**EGK_08845 – Microtubule-associated protein in Macaca mulatta [G7NJ62]**

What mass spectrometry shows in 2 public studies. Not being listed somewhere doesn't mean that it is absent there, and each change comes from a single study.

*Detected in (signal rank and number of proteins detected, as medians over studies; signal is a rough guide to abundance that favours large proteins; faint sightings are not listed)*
  pituitary gland [no. 2600 of 7200 (1 study)]
  carotid artery [no. 2100 of 4500 (1 study)]

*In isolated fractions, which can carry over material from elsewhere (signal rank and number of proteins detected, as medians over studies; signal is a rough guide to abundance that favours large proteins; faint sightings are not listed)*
  prefrontal cortex, heat-stable fraction [no. 6 of 1200 (1 study)]